Mycolicibacterium smegmatis MSMEG_3822 Regulatory protein GntR, HTH

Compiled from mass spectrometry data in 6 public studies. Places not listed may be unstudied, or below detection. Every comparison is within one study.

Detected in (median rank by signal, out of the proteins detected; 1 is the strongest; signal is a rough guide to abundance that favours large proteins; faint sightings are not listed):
• cultured cells; #1300 of 2700 (6 studies, 500 to 2100)

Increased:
• heat shock 45 °C for 3 h vs 37 °C, wild type, in Mycolicibacterium smegmatis MC2 155 cultures grown in 7H9 medium: 1.6x (n=3)
• ΔaltRP deletion vs ΔaltRP complemented with the altRP operon, zinc-limited, in ribosomes purified by sucrose cushion from Mycolicibacterium smegmatis mc2155 cultured in Sauton's medium without zinc supplementation: 2.6x (n=5)